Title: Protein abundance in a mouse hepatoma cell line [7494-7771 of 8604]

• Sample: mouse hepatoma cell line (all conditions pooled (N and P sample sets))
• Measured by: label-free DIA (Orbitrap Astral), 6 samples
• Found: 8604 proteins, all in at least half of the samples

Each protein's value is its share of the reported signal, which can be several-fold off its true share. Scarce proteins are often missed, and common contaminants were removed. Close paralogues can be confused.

rank	gene	protein id	share (ppm)
7494	Cln5	Q3UMW8	3.8
7495	2410002F23Rik	Q3TE80	3.8
7496	Nyap1	Q6PFX7	3.8
7497	Mrpl48	Q8JZS9	3.8
7498	Dnase2	P56542	3.8
7499	Rlig1	A0A1W2P8C2	3.8
7500	Znf710	Q3U288	3.8
7501	Zbtb48	Q1H9T6	3.8
7502	Btbd10	Q80X66	3.8
7503	B2m	P01887	3.8
7504	Pgap2	Q3TQR0	3.8
7505	Mapre2	Q8R001	3.8
7506	Spdl1	Q923A2	3.8
7507	Proser3	Q7TSA6	3.8
7508	Pnrc1	Q3TWH3	3.8
7509	Zfyve19	Q9DAZ9	3.8
7510	Scaper	B2RXS3	3.8
7511	Aebp2	Q9Z248	3.8
7512	Rab2b	P59279	3.8
7513	Rpl37	Q9D823	3.8
7514	Gng5	Q80SZ7	3.8
7515	Cdh17	Q9R100	3.8
7516	Sergef	Q80YD6	3.8
7517	Gnptg	Q6S5C2	3.8
7518	Zfp68	Q3U546	3.8
7519	Brf1	Q8CFK2	3.8
7520	Kdm6b	Q5NCY0	3.7
7521	Asb7	Q91ZU0	3.7
7522	Tgfa	P48030	3.7
7523	Alms1	Q8K4E0	3.7
7524	Il4r	P16382	3.7
7525	Pkn3	Q8K045	3.7
7526	Serpinh1	P19324	3.7
7527	Mterf1a	Q8CHZ9	3.7
7528	Nsmaf	O35242	3.7
7529	Csad	Q9DBE0	3.7
7530	Stx1a	O35526	3.7
7531	Ldb1	P70662	3.7
7532	Birc2	Q62210	3.7
7533	Fbln1	Q08879	3.7
7534	Fosl1	P48755	3.7
7535	P33monox	Q9DBN4	3.7
7536	Rfx7	F8VPJ6	3.7
7537	Fut10	Q5F2L2	3.7
7538	Rnf24	Q8BGI1	3.7
7539	Slx4ip	Q9D7Y9	3.7
7540	Ercc6	F8VPZ5	3.7
7541	Micu3	Q9CTY5	3.7
7542	Dennd1b	Q3U1T9	3.7
7543	Lrig2	Q52KR2	3.7
7544	Apex2	Q68G58	3.7
7545	Klhl20	Q8VCK5	3.7
7546	Fem1aa	Q9Z2G1	3.7
7547	Slc37a1	Q8R070	3.7
7548	Col6a5	A6H584	3.7
7549	Cep78	Q6IRU7	3.7
7550	Helq	Q2VPA6	3.6
7551	Rwdd2b	Q99M03	3.6
7552	Muc1	Q02496	3.6
7553	Jmjd4	Q8BFT6	3.6
7554	N4bp2	F8VQG7	3.6
7555	Ttl	P38585	3.6
7556	Rfxap	Q8VCG9	3.6
7557	Snrnp35	Q9D384	3.6
7558	Rtel1	Q0VGM9	3.6
7559	Fancl	Q9CR14	3.6
7560	Inpp5k	Q8C5L6	3.6
7561	Rbm12b1	Q80YR9	3.6
7562	Atp8a1	P70704	3.6
7563	Cdk8	Q8R3L8	3.6
7564	Uros	P51163	3.6
7565	Pwwp2a	Q69Z61	3.6
7566	Rev3l	Q61493	3.6
7567	Mybl2	P48972	3.6
7568	Cfap410	Q8C6G1	3.6
7569	Pik3ca	P42337	3.6
7570	Aurka	P97477	3.6
7571	Mllt10	O54826	3.6
7572	Slc25a4	P48962	3.6
7573	Adarb1	Q91ZS8	3.6
7574	Svbp	Q99LQ4	3.6
7575	Zfp266	E9Q2S7	3.5
7576	Prpf39	Q8K2Z2	3.5
7577	Tepsin	Q3U3N6	3.5
7578	Mier2	Q3U3N0	3.5
7579	Isg20	Q9JL16	3.5
7580	B3gat3	P58158	3.5
7581	Jdp2	P97875	3.5
7582	Trappc5	Q9CQA1	3.5
7583	Tstd2	Q3U269	3.5
7584	Ireb2	Q811J3	3.5
7585	Dusp14	Q9JLY7	3.5
7586	Stx3	Q64704	3.5
7587	Csgalnact2	Q8C1F4	3.5
7588	Capn15	Q9JLG8	3.5
7589	Srek1ip1	Q4V9W2	3.5
7590	Mysm1	Q69Z66	3.5
7591	Ecd	Q9CS74	3.5
7592	Ccdc174	Q3U155	3.5
7593	Adck2	Q6NSR3	3.5
7594	Rusc2	Q80U22	3.5
7595	Ctso	Q8BM88	3.5
7596	Chsy3	Q5DTK1	3.5
7597	Sox9	Q04887	3.5
7598	Trim34b/Trim34a	K7N6K2	3.5
7599	Ddx11	Q6AXC6	3.5
7600	Gls2	Q571F8	3.5
7601	Trpt1	Q8K3A2	3.5
7602	Gen1	Q8BMI4	3.5
7603	Cntrl	A2AL36	3.5
7604	Pomgnt1	Q91X88	3.5
7605	G6pc3	Q6NSQ9	3.5
7606	Klhl12	Q8BZM0	3.5
7607	Ddx19b	Q8BZY3	3.4
7608	Klf10	O89091	3.4
7609	Zcchc2	Q69ZB8	3.4
7610	Cdca2	Q14B71	3.4
7611	Rcor3	Q6PGA0	3.4
7612	Zfp317	Q0P5V5	3.4
7613	Mdm2	P23804	3.4
7614	Dennd2b	Q924W7	3.4
7615	Dusp6	Q9DBB1	3.4
7616	Tsc1	Q9EP53	3.4
7617	Tmem260	Q8BMD6	3.4
7618	Mief1	Q8BGV8	3.4
7619	Traf7	Q922B6	3.4
7620	Fam83g	Q5SWY7	3.4
7621	Dph5	Q9CWQ0	3.4
7622	Mex3d	Q3UE17	3.4
7623	Gbp9	Q8BTS3	3.4
7624	Rbm20	Q3UQS8	3.4
7625	Mfsd14b	Q8CIA9	3.4
7626	Pask	Q8CEE6	3.4
7627	Zeb2	Q9R0G7	3.4
7628	Tmem39b	Q810L4	3.4
7629	Gm45062	E0CXP6	3.4
7630	Zc3h8	Q9JJ48	3.3
7631	E2f1	Q61501	3.3
7632	Mbd5	B1AYB6	3.3
7633	Pygm	Q9WUB3	3.3
7634	Ckm	P07310	3.3
7635	Atpsckmt	Q9D1Z3	3.3
7636	Lrrc45	Q8CIM1	3.3
7637	Fance	B8JJD3	3.3
7638	Leprotl1	Q9CQ74	3.3
7639	Asb8	Q91ZT9	3.3
7640	Dennd5a	Q6PAL8	3.3
7641	Jade1	Q6ZPI0	3.3
7642	Sumo3	Q9Z172	3.3
7643	Mipol1	Q9D9F8	3.3
7644	Nprl3	Q8VIJ8	3.3
7645	Pkhd1	E9PZ36	3.3
7646	Abhd2	Q9QXM0	3.3
7647	Slc35f5	Q8R314	3.3
7648	Col6a1	Q04857	3.3
7649	Camsap3	Q80VC9	3.3
7650	Lix1l	Q8BQ89	3.3
7651	1700022F17Rik	Q9CVW8	3.3
7652	Mcm10	Q0VBD2	3.3
7653	Clstn3	Q99JH7	3.3
7654	Faap20	Q3UN58	3.3
7655	Borcs7	Q9CRC6	3.3
7656	Fbxo25	Q9D2Y6	3.3
7657	Pomt1	Q8R2R1	3.3
7658	Trak1	Q6PD31	3.3
7659	Pja2	Q80U04	3.3
7660	Zbtb2	Q3V1Q5	3.3
7661	Pank3	Q8R2W9	3.3
7662	Mrnip	Q9D1F5	3.2
7663	Rad51	Q08297	3.2
7664	Gspt2	Q149F3	3.2
7665	Krcc1	Q99JT5	3.2
7666	Sp140l2	Q922J2	3.2
7667	Pip5k1c	O70161	3.2
7668	Amd2/Amd1	D3Z6H8	3.2
7669	Mdga2	P60755	3.2
7670	Piga	Q64323	3.2
7671	Chst13	D3Z6E3	3.2
7672	Cflar	O35732	3.2
7673	Ankrd54	Q91WK7	3.2
7674	Ncald	Q91X97	3.2
7675	Mfap3	Q922T2	3.2
7676	Per2	O54943	3.2
7677	Gpn1	Q8VCE2	3.2
7678	Zfp236	S4R299	3.2
7679	Dtna	Q9D2N4	3.2
7680	Bet1	O35623	3.2
7681	Zmiz2	Q8CIE2	3.2
7682	Zfp799	J3QMI2	3.2
7683	Prcp	Q7TMR0	3.2
7684	Cnnm2	Q3TWN3	3.2
7685	Caskin2	Q8VHK1	3.2
7686	Nudt22	Q9DD16	3.2
7687	Pfkfb1	P70266	3.2
7688	Usp1	Q8BJQ2	3.2
7689	Pcolce2	Q8R4W6	3.1
7690	Rgn	Q64374	3.1
7691	Epm2aip1	Q8VEH5	3.1
7692	Crispld2	Q8BZQ2	3.1
7693	Mctp2	Q5RJH2	3.1
7694	Nfkbie	O54910	3.1
7695	Rnf19a	P50636	3.1
7696	Ppp2r2d	Q925E7	3.1
7697	Wrap73	Q9JM98	3.1
7698	Wdr47	Q8CGF6	3.1
7699	Cdc42bpg	Q80UW5	3.1
7700	Btbd7	Q8CFE5	3.1
7701	Galnt11	Q921L8	3.1
7702	Dph6	Q9CQ28	3.1
7703	Trib3	Q8K4K2	3.1
7704	Tet2	Q4JK59	3.1
7705	Fam89b	Q9QUI1	3.1
7706	Cps1	Q8C196	3.1
7707	Map3k11	Q80XI6	3.1
7708	Trmt13	Q8BYH3	3.1
7709	Rnf166	Q3U9F6	3.1
7710	Ppp1r15b	Q8BFW3	3.1
7711	Dus4l	Q32M08	3.1
7712	Whamm	Q571B6	3.1
7713	Trim12c	D3Z3L3	3.1
7714	Cep128	Q8BI22	3.1
7715	Jhy	E9Q793	3.1
7716	Bmp1	P98063	3.1
7717	Tlr4	Q9QUK6	3.1
7718	mt-Nd2	P03893	3.1
7719	Txlnb	Q8VBT1	3.1
7720	Alg6	Q3TAE8	3.1
7721	Meak7	Q8K0P3	3.1
7722	Rnase4	Q9JJH1	3.1
7723	L3hypdh	Q9CXA2	3.1
7724	Dcun1d2	Q8BZJ7	3.1
7725	Yae1d1	Q9D053	3.1
7726	Eola1	Q9D1F3	3.1
7727	Mthfd2l	D3YZG8	3.1
7728	Fktn	Q8R507	3.1
7729	Ubxn2a	Q99KJ0	3.1
7730	Arel1	Q8CHG5	3
7731	Taf1a	P97357	3
7732	Prmt7	Q922X9	3
7733	Znf431	E9QAG8	3
7734	Aldob	Q91Y97	3
7735	Msantd5	A0A338P6G8	3
7736	Mtmr4	Q91XS1	3
7737	Sowahb	Q8BZW2	3
7738	Elapor2	Q3UZV7	3
7739	Prodh	Q9WU79	3
7740	Ttbk2	Q3UVR3	3
7741	Eeig2	Q8BQS4	3
7742	Ccnd3	P30282	3
7743	Stradb	Q8K4T3	3
7744	Q8BN57	Q8BN57	3
7745	Zfp748	Q3V1X2	3
7746	Zup1	Q3T9Z9	3
7747	Serpine2	Q07235	3
7748	Dcaf10	A2AKB9	3
7749	Susd1	A2AN91	3
7750	Mapda	Q80SY6	3
7751	Cipc	Q8R0W1	3
7752	Katnb1	Q8BG40	3
7753	Mettl15	Q9DCL4	3
7754	Klhl11	Q8CE33	3
7755	Rabgap1l	A6H6A9	3
7756	Sorl1	O88307	3
7757	Stil	Q60988	3
7758	Akap7	Q7TN79	3
7759	Vcpkmt	Q8C436	3
7760	Acap3	Q3UH98	3
7761	Upf3a	Q3ULJ3	3
7762	Marchf8	Q9DBD2	3
7763	Sh3tc1	G3X9F6	3
7764	Casp4	P70343	2.9
7765	Zfp395	E9Q5N9	2.9
7766	Clcn2	Q9R0A1	2.9
7767	Cables2	Q8K3M5	2.9
7768	Tnrc6c	Q3UHC0	2.9
7769	Klhdc2	Q4G5Y1	2.9
7770	Sirt3	Q8R104	2.9
7771	Pex11g	Q6P6M5	2.9